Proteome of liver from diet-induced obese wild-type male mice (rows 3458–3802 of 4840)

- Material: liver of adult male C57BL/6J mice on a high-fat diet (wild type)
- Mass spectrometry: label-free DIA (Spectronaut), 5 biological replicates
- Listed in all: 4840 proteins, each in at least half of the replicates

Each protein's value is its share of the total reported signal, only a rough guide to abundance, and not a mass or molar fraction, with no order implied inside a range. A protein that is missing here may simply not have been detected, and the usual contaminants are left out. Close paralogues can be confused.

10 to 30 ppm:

| Symbol | Protein |
| --- | --- |
| 1700025G04Rik | Uncharacterized protein C1orf21 homolog |
| Aamdc | Mth938 domain-containing protein |
| Aasdhppt | L-aminoadipate-semialdehyde dehydrogenase-phosphopantetheinyl transferase |
| Abcb8 | Mitochondrial potassium channel ATP-binding subunit |
| Abcf2 | ATP-binding cassette sub-family F member 2 |
| Abcg8 | ATP-binding cassette sub-family G member 8 |
| Abhd15 | Protein ABHD15 |
| Abhd16a | Phosphatidylserine lipase ABHD16A |
| Acot11 | Acyl-coenzyme A thioesterase 11 |
| Acyp2 | Acylphosphatase-2 |
| Adnp | Activity-dependent neuroprotector homeobox protein |
| Aff4 | AF4/FMR2 family member 4 |
| Aftph | Aftiphilin |
| Akt1s1 | Proline-rich AKT1 substrate 1 |
| Alas1 | 5-aminolevulinate synthase, non-specific, mitochondrial |
| Alg11 | GDP-Man:Man(3)GlcNAc(2)-PP-Dol alpha-1,2-mannosyltransferase |
| Alkbh7 | Alpha-ketoglutarate-dependent dioxygenase alkB homolog 7, mitochondrial |
| Ank1 | Ankyrin-1 |
| Ankib1 | Ankyrin repeat and IBR domain-containing protein 1 |
| Ankrd28 | Serine/threonine-protein phosphatase 6 regulatory ankyrin repeat subunit A |
| Ano10 | Anoctamin-10 |
| Apol9b | Apolipoprotein L 9b |
| Arap2 | Arf-GAP with Rho-GAP domain, ANK repeat and PH domain-containing protein 2 |
| Arhgap29 | Rho GTPase-activating protein 29 |
| Arhgap32 | Rho GTPase-activating protein 32 |
| Arhgap35 | Rho GTPase-activating protein 35 |
| Arid1a | AT-rich interactive domain-containing protein 1A |
| Arl1 | ADP-ribosylation factor-like protein 1 |
| Arl6ip4 | ADP-ribosylation factor-like protein 6-interacting protein 4 |
| Art4 | Ecto-ADP-ribosyltransferase 4 |
| Ascc3 | Activating signal cointegrator 1 complex subunit 3 |
| Atg2b | Autophagy-related protein 2 homolog B |
| Atg5 | Autophagy protein 5 |
| Atp6v1f | V-type proton ATPase subunit F |
| Babam2 | BRISC and BRCA1-A complex member 2 |
| Bag5 | BAG family molecular chaperone regulator 5 |
| Bag6 | Large proline-rich protein BAG6 |
| Baz2b | Bromodomain adjacent to zinc finger domain protein 2B |
| Bcas3 | BCAS3 microtubule associated cell migration factor |
| Bckdk | Branched-chain alpha-ketoacid dehydrogenase kinase |
| Bco2 | Carotenoid-cleaving dioxygenase, mitochondrial |
| Bpnt2 | Golgi-resident adenosine 3',5'-bisphosphate 3'-phosphatase |
| Bysl | Bystin |
| C1ra | Complement C1r-A subcomponent |
| C7 | Complement component C7 |
| Cadm4 | Cell adhesion molecule 4 |
| Camk1 | Calcium/calmodulin-dependent protein kinase type 1 |
| Camsap2 | Calmodulin-regulated spectrin-associated protein 2 |
| Camsap3 | Calmodulin-regulated spectrin-associated protein 3 |
| Capn1 | Calpain-1 catalytic subunit |
| Cars2 | Probable cysteine--tRNA ligase, mitochondrial |
| Cbfb | Core-binding factor subunit beta |
| Ccar2 | Cell cycle and apoptosis regulator protein 2 |
| Ccnt1 | Cyclin-T1 |
| Cdc42ep4 | Cdc42 effector protein 4 |
| Cdk5rap3 | CDK5 regulatory subunit-associated protein 3 |
| Cdkn1b | Cyclin-dependent kinase inhibitor 1B |
| Cep97 | Centrosomal protein of 97 kDa |
| Chchd5 | Coiled-coil-helix-coiled-coil-helix domain-containing protein 5 |
| Chchd6 | MICOS complex subunit Mic25 |
| Chmp3 | Charged multivesicular body protein 3 |
| Ciao1 | Probable cytosolic iron-sulfur protein assembly protein CIAO1 |
| Ciapin1 | Anamorsin |
| Cmtr1 | Cap-specific mRNA (nucleoside-2'-O-)-methyltransferase 1 |
| Cnot2 | CCR4-NOT transcription complex subunit 2 |
| Cog2 | Conserved oligomeric Golgi complex subunit 2 |
| Commd9 | COMM domain-containing protein 9 |
| Cpeb4 | Cytoplasmic polyadenylation element-binding protein 4 |
| Cpn1 | Carboxypeptidase N catalytic chain |
| Cpsf7 | Cleavage and polyadenylation specificity factor subunit 7 |
| Cryzl2 | Quinone oxidoreductase-like protein 2 |
| Cygb | Cytoglobin |
| Cyp2j6 | Cytochrome P450 2J6 |
| Dbr1 | Lariat debranching enzyme |
| Dcaf8 | DDB1- and CUL4-associated factor 8 |
| Dcun1d2 | DCN1-like protein 2 |
| Ddx51 | ATP-dependent RNA helicase DDX51 |
| Dffa | DNA fragmentation factor subunit alpha |
| Dhx38 | RNA helicase |
| Dio1 | Type I iodothyronine deiodinase |
| Dmap1 | DNA methyltransferase 1-associated protein 1 |
| Dnajb12 | DnaJ homolog subfamily B member 12 |
| Dnajb4 | DnaJ homolog subfamily B member 4 |
| Dpy30 | Protein dpy-30 homolog |
| Dst | Isoform of Q91ZU6, Dystonin |
| Dtd1 | D-aminoacyl-tRNA deacylase 1 |
| Dync2h1 | Cytoplasmic dynein 2 heavy chain 1 |
| Dyrk1a | Isoform of Q61214, Dual-specificity kinase |
| Edc3 | Enhancer of mRNA-decapping protein 3 |
| Efr3a | Protein EFR3 homolog A |
| Elp1 | Elongator complex protein 1 |
| Eml4 | Echinoderm microtubule-associated protein-like 4 |
| Enpp3 | Ectonucleotide pyrophosphatase/phosphodiesterase family member 3 |
| Epb41l4b | Isoform of Q9JMC8, FERM domain-containing protein |
| Epm2aip1 | EPM2A-interacting protein 1 |
| Erc1 | ELKS/Rab6-interacting/CAST family member 1 |
| Errfi1 | ERBB receptor feedback inhibitor 1 |
| Esyt2 | Extended synaptotagmin-2 |
| Exoc1 | Exocyst complex component 1 |
| Exoc2 | Exocyst complex component 2 |
| Exoc6 | Isoform of Q8R313, Exocyst complex component |
| Exosc5 | Exosome complex component RRP46 |
| Exosc7 | Exosome complex exonuclease RRP42 |
| Fads6 | Fatty acid desaturase 6 |
| Faf1 | FAS-associated factor 1 |
| Fam107b | Protein FAM107B |
| Fam234a | Protein FAM234A |
| Fbxo22 | F-box only protein 22 |
| Fcsk | L-fucose kinase |
| Fip1l1 | Pre-mRNA 3'-end-processing factor FIP1 |
| Fxr1 | RNA-binding protein FXR1 |
| Fyco1 | FYVE and coiled-coil domain-containing protein 1 |
| Gbp2 | Guanylate-binding protein 2 |
| Gbp6 | Guanylate-binding protein 6 |
| Gcgr | Glucagon receptor |
| Gnl1 | Guanine nucleotide-binding protein-like 1 |
| Gpat4 | Glycerol-3-phosphate acyltransferase 4 |
| Gpr107 | Protein GPR107 |
| Gtf2f2 | General transcription factor IIF subunit 2 |
| Gtpbp4 | GTP-binding protein 4 |
| Gulp1 | PTB domain-containing engulfment adapter protein 1 |
| Hacd2 | Very-long-chain (3R)-3-hydroxyacyl-CoA dehydratase 2 |
| Hdac11 | Histone deacetylase 11 |
| Hdgfl3 | Hepatoma-derived growth factor-related protein 3 |
| Hip1 | Huntingtin-interacting protein 1 |
| Hook1 | Protein Hook homolog 1 |
| Hook3 | Protein Hook homolog 3 |
| Hspbp1 | Hsp70-binding protein 1 |
| Htatsf1 | 17S U2 SnRNP complex component HTATSF1 |
| Htt | Huntingtin |
| Igfbp2 | Insulin-like growth factor-binding protein 2 |
| Igkv12-41 | Immunoglobulin kappa chain variable 12-41 |
| Ihh | Indian hedgehog protein |
| Ikbkg | NF-kappa-B essential modulator |
| Impact | Protein IMPACT |
| Kif3b | Kinesin-like protein KIF3B |
| Kif3c | Kinesin-like protein KIF3C |
| Klc2 | Isoform of O88448, Kinesin light chain |
| Lamb1 | Laminin subunit beta-1 |
| Lancl1 | Glutathione S-transferase LANCL1 |
| Ldah | Lipid droplet-associated hydrolase |
| Lnpk | Endoplasmic reticulum junction formation protein lunapark |
| Lsp1 | Lymphocyte-specific protein 1 |
| Lyar | Cell growth-regulating nucleolar protein |
| Lyn | Tyrosine-protein kinase Lyn |
| M6pr | Cation-dependent mannose-6-phosphate receptor |
| Maea | E3 ubiquitin-protein transferase MAEA |
| Magi3 | Membrane-associated guanylate kinase, WW and PDZ domain-containing protein 3 |
| Magix | PDZ domain-containing protein MAGIX |
| Magt1 | Dolichyl-diphosphooligosaccharide--protein glycosyltransferase subunit MAGT1 |
| Man2b2 | Epididymis-specific alpha-mannosidase |
| Maoa | Amine oxidase [flavin-containing] A |
| Map2k7 | Dual specificity mitogen-activated protein kinase kinase 7 |
| Map3k2 | Mitogen-activated protein kinase kinase kinase 2 |
| Map3k20 | Mitogen-activated protein kinase kinase kinase 20 |
| Map4k4 | Mitogen-activated protein kinase kinase kinase kinase 4 |
| Mapk8ip3 | C-Jun-amino-terminal kinase-interacting protein 3 |
| Mark3 | Isoform of Q03141, Non-specific serine/threonine protein kinase |
| Mat2b | Methionine adenosyltransferase 2 subunit beta |
| Mblac2 | Acyl-coenzyme A thioesterase MBLAC2 |
| Med1 | Mediator of RNA polymerase II transcription subunit 1 |
| Med12 | Mediator of RNA polymerase II transcription subunit 12 |
| Mertk | Tyrosine-protein kinase Mer |
| Mettl3 | N(6)-adenosine-methyltransferase catalytic subunit METTL3 |
| MGI:1919494 | Protein C19orf12 homolog |
| MGI:3039614 | UPF0729 protein C18orf32 homolog |
| Mif4gd | MIF4G domain-containing protein |
| Mkrn1 | E3 ubiquitin-protein ligase makorin-1 |
| Mkrn2 | E3 ubiquitin-protein ligase makorin-2 |
| Mocs1 | Molybdenum cofactor biosynthesis protein 1 |
| Mpdz | Multiple PDZ domain protein |
| Mrpl44 | Large ribosomal subunit protein mL44 |
| Mrps31 | Small ribosomal subunit protein mS31 |
| Mrtfb | Myocardin-related transcription factor B |
| Mtfr1l | Mitochondrial fission regulator 1-like |
| Mvd | Diphosphomevalonate decarboxylase |
| Myl9 | Myosin regulatory light polypeptide 9 |
| Myo5a | Unconventional myosin-Va |
| Myorg | Myogenesis-regulating glycosidase |
| Nap1l1 | Nucleosome assembly protein 1-like 1 |
| Narf | Nuclear prelamin A recognition factor |
| Nasp | Nuclear autoantigenic sperm protein |
| Nceh1 | Neutral cholesterol ester hydrolase 1 |
| Ncor1 | Nuclear receptor corepressor 1 |
| Ndufaf6 | NADH dehydrogenase (ubiquinone) complex I, assembly factor 6 |
| Necap1 | Adaptin ear-binding coat-associated protein 1 |
| Nedd4l | E3 ubiquitin-protein ligase NEDD4-like |
| Nif3l1 | NIF3-like protein 1 |
| Nme3 | Nucleoside diphosphate kinase 3 |
| Nmt2 | Glycylpeptide N-tetradecanoyltransferase 2 |
| Npm3 | Nucleoplasmin-3 |
| Nsrp1 | Nuclear speckle splicing regulatory protein 1 |
| Nucks1 | Nuclear ubiquitous casein and cyclin-dependent kinase substrate 1 |
| Nudcd3 | NudC domain-containing protein 3 |
| Nup107 | Nuclear pore complex protein Nup107 |
| Nup205 | Nucleoporin 205 |
| Nup210 | Nuclear pore membrane glycoprotein 210 |
| Nxf1 | Nuclear RNA export factor 1 |
| Oga | Protein O-GlcNAcase |
| Osbpl11 | Oxysterol-binding protein-related protein 11 |
| Osbpl1a | Oxysterol-binding protein-related protein 1 |
| Otulin | Ubiquitin thioesterase otulin |
| P4ha1 | Prolyl 4-hydroxylase subunit alpha-1 |
| Pafah1b3 | Platelet-activating factor acetylhydrolase IB subunit alpha1 |
| Parl | Presenilin-associated rhomboid-like protein, mitochondrial |
| Parp3 | Protein mono-ADP-ribosyltransferase PARP3 |
| Pcm1 | Pericentriolar material 1 protein |
| Pcnt | Isoform of P48725, PACT_coil_coil domain-containing protein |
| Pes1 | Pescadillo homolog |
| Pex26 | Peroxisome assembly protein 26 |
| Pex3 | Peroxisomal biogenesis factor 3 |
| Pf4 | Platelet factor 4 |
| Pitpnc1 | Cytoplasmic phosphatidylinositol transfer protein 1 |
| Pja1 | E3 ubiquitin-protein ligase Praja-1 |
| Plaa | Phospholipase A-2-activating protein |
| Plcb3 | 1-phosphatidylinositol 4,5-bisphosphate phosphodiesterase beta-3 |
| Plekhf2 | Pleckstrin homology domain-containing family F member 2 |
| Plekho2 | Pleckstrin homology domain-containing family O member 2 |
| Plin5 | Perilipin-5 |
| Plvap | Isoform of Q91VC4, Plasmalemma vesicle-associated protein |
| Polb | DNA polymerase beta |
| Polr2m | DNA-directed RNA polymerase II subunit GRINL1A |
| Pop4 | Ribonuclease P protein subunit p29 |
| Ppat | Amidophosphoribosyltransferase |
| Ppip5k2 | Inositol hexakisphosphate and diphosphoinositol-pentakisphosphate kinase 2 |
| Ppp1r10 | Serine/threonine-protein phosphatase 1 regulatory subunit 10 |
| Ppp1r12c | Protein phosphatase 1 regulatory subunit 12C |
| Ppp1r37 | Protein phosphatase 1 regulatory subunit 37 |
| Ppp1r9b | Neurabin-2 |
| Ppp3cb | Serine/threonine-protein phosphatase 2B catalytic subunit beta isoform |
| Ppp6c | Serine/threonine-protein phosphatase 6 catalytic subunit |
| Prcc | Papillary Renal Cell carcinoma (Translocation-associated) |
| Prkaa1 | 5'-AMP-activated protein kinase catalytic subunit alpha-1 |
| Prkag2 | 5'-AMP-activated protein kinase subunit gamma-2 |
| Prune1 | Exopolyphosphatase PRUNE1 |
| Ptdss1 | Phosphatidylserine synthase 1 |
| Ptpmt1 | Phosphatidylglycerophosphatase and protein-tyrosine phosphatase 1 |
| Ptpn23 | Tyrosine-protein phosphatase non-receptor type 23 |
| Ptpra | Receptor-type tyrosine-protein phosphatase alpha |
| Pum1 | Pumilio homolog 1 |
| Q6PIU9 | Uncharacterized protein FLJ45252 homolog |
| Rab2a | Ras-related protein Rab-2A |
| Rab43 | Ras-related protein Rab-43 |
| Rab6a | Ras-related protein Rab-6A |
| Rabep1 | Rab GTPase-binding effector protein 1 |
| Rad23a | UV excision repair protein RAD23 homolog A |
| Ranbp10 | Ran-binding protein 10 |
| Rbm17 | Splicing factor 45 |
| Rbm22 | Pre-mRNA-splicing factor RBM22 |
| Rcn2 | Reticulocalbin-2 |
| Rela | Transcription factor p65 |
| Rnd3 | Rho-related GTP-binding protein RhoE |
| Rpa1 | Replication protein A 70 kDa DNA-binding subunit |
| Rpp40 | Ribonuclease P protein subunit p40 |
| Rprd2 | Regulation of nuclear pre-mRNA domain-containing protein 2 |
| Sacs | Sacsin |
| Sae1 | SUMO-activating enzyme subunit 1 |
| Sap30bp | SAP30-binding protein |
| Sars2 | Serine--tRNA ligase, mitochondrial |
| Sbno1 | Isoform of Q689Z5, Protein strawberry notch homolog 1 |
| Scap | Sterol regulatory element-binding protein cleavage-activating protein |
| Scyl1 | Isoform of Q9EQC5, Protein kinase domain-containing protein |
| Sec24c | Sec24-related gene family, member C (S. cerevisiae) |
| Secisbp2 | Selenocysteine insertion sequence-binding protein 2 |
| Setd3 | Actin-histidine N-methyltransferase |
| Setd7 | Histone-lysine N-methyltransferase SETD7 |
| Sf3b6 | Splicing factor 3B subunit 6 |
| Shc1 | SHC-transforming protein 1 |
| Shoc2 | Leucine-rich repeat protein SHOC-2 |
| Slc25a46 | Mitochondrial outer membrane protein SLC25A46 |
| Slc35d1 | Nucleotide sugar transporter SLC35D1 |
| Slc4a1ap | Isoform of E9PX68, FHA domain-containing protein |
| Smarcb1 | SWI/SNF-related matrix-associated actin-dependent regulator of chromatin subfamily B member 1 |
| Smarcd2 | SWI/SNF-related matrix-associated actin-dependent regulator of chromatin subfamily D member 2 |
| Smg7 | Nonsense-mediated mRNA decay factor SMG7 |
| Smim15 | Small integral membrane protein 15 |
| Smoc1 | SPARC-related modular calcium-binding protein 1 |
| Smyd5 | Protein-lysine N-trimethyltransferase SMYD5 |
| Snrpd1 | Small nuclear ribonucleoprotein Sm D1 |
| Sp110 | Sp110 nuclear body protein |
| Srd5a1 | 3-oxo-5-alpha-steroid 4-dehydrogenase 1 |
| Srpk1 | SRSF protein kinase 1 |
| Srsf10 | Serine/arginine-rich splicing factor 10 |
| Srsf2 | Serine/arginine-rich splicing factor 2 |
| Ssrp1 | FACT complex subunit SSRP1 |
| Stat2 | Isoform of Q9WVL2, Signal transducer and activator of transcription |
| Stk16 | Serine/threonine-protein kinase 16 |
| Stk25 | Serine/threonine-protein kinase 25 |
| Stx12 | Syntaxin-12 |
| Stx18 | Syntaxin-18 |
| Supt6h | Transcription elongation factor SPT6 |
| Sympk | Symplekin |
| Syngap1 | Ras/Rap GTPase-activating protein SynGAP |
| Taf4 | Isoform of E9QAP7, TAFH domain-containing protein |
| Taf6 | Transcription initiation factor TFIID subunit 6 |
| Tbc1d2b | TBC1 domain family member 2B |
| Tbc1d8b | TBC1 domain family member 8B |
| Tbce | Tubulin-specific chaperone E |
| Tcea1 | Transcription elongation factor A protein 1 |
| Tcerg1 | Transcription elongation regulator 1 |
| Tcf25 | Ribosome quality control complex subunit TCF25 |
| Tcirg1 | V-type proton ATPase subunit a |
| Tefm | Transcription elongation factor, mitochondrial |
| Tep1 | Telomerase protein component 1 |
| Thnsl2 | Threonine synthase-like 2 |
| Thoc3 | THO complex subunit 3 |
| Timm21 | Mitochondrial import inner membrane translocase subunit Tim21 |
| Tmem126a | Transmembrane protein 126A |
| Tmx4 | Thioredoxin-related transmembrane protein 4 |
| Tnpo2 | Transportin-2 |
| Tom1 | Target of Myb1 membrane trafficking protein |
| Tp53inp2 | Tumor protein p53-inducible nuclear protein 2 |
| Tpd52l1 | Isoform of O54818, Tpd52l1 protein |
| Trafd1 | TRAF-type zinc finger domain-containing protein 1 |
| Trmt10a | Isoform of Q8C1Z8, RNA (guanine-9-)-methyltransferase domain-containing protein 2 |
| Trmt2a | tRNA (uracil-5-)-methyltransferase homolog A |
| Trmu | Mitochondrial tRNA-specific 2-thiouridylase 1 |
| Tut7 | Terminal uridylyltransferase 7 |
| Uap1l1 | UDP-N-acetylhexosamine pyrophosphorylase-like protein 1 |
| Ube2r2 | Ubiquitin-conjugating enzyme E2 R2 |
| Ube3a | Ubiquitin-protein ligase E3A |
| Ube3c | Ubiquitin-protein ligase E3C |
| Ube4b | Ubiquitin conjugation factor E4 B |
| Uck1 | Uridine-cytidine kinase 1 |
| Use1 | Vesicle transport protein USE1 |
| Uxs1 | UDP-glucuronic acid decarboxylase 1 |
| Vamp7 | Vesicle-associated membrane protein 7 |
| Vamp8 | Isoform of O70404, Vesicle-associated membrane protein 8 |
| Vcpip1 | Deubiquitinating protein VCPIP1 |
| Vps13c | Intermembrane lipid transfer protein VPS13C |
| Vps18 | Vacuolar protein sorting-associated protein 18 homolog |
| Vps26b | Vacuolar protein sorting-associated protein 26B |
| Vps28 | Vacuolar protein sorting-associated protein 28 homolog |
| Vps45 | Vacuolar protein sorting-associated protein 45 |
| Wbp11 | WW domain-binding protein 11 |
| Wdfy3 | WD repeat and FYVE domain-containing protein 3 |
| Wdr11 | WD repeat-containing protein 11 |
| Wdr13 | WD repeat-containing protein 13 |
| Wdr37 | WD repeat-containing protein 37 |
| Xrcc5 | X-ray repair cross-complementing protein 5 |
| Xrn2 | 5'-3' exoribonuclease 2 |
| Zfand6 | AN1-type zinc finger protein 6 |
| Znf148 | Zinc finger protein 148 |
| Znf326 | DBIRD complex subunit ZNF326 |
| Znf655 | Zinc finger protein 655 |